Title: Compounds identified by spectral matching in blood serum of people with rheumatoid arthritis around the start of a diet

Serum was taken from people with rheumatoid arthritis, an autoimmune inflammatory joint disease, from two weeks before to two weeks after they began a dietary intervention the study calls the Rox diet, and all time points are pooled here. Small molecules were measured by liquid chromatography with tandem mass spectrometry in both ion modes and named by matching fragment spectra to reference libraries.

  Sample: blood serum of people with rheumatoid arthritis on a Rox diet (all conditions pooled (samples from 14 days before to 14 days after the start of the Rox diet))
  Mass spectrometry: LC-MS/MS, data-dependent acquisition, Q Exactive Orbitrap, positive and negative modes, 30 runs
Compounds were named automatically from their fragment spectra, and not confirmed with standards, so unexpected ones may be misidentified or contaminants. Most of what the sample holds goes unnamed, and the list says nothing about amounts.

name	runs_found_in
Cystine	19/30
Phenylalanyl-tryptophan	17/30
Cortisol	5/30
Kynurenine	5/30
Glycocholic acid	4/30
Histidine	4/30
Azelaic acid	2/30
Citalopram	2/30
Cletoquine	2/30
Enterolactone	2/30
Gabapentin	2/30
Glycoursodeoxycholic acid	2/30

Cystine, the oxidised disulfide form of cysteine, was identified in the most runs. Hydroxychloroquine's metabolite cletoquine, gabapentin and citalopram are medicines the participants were taking. Kynurenine, the first stable product of tryptophan breakdown, and the stress hormone cortisol were also matched.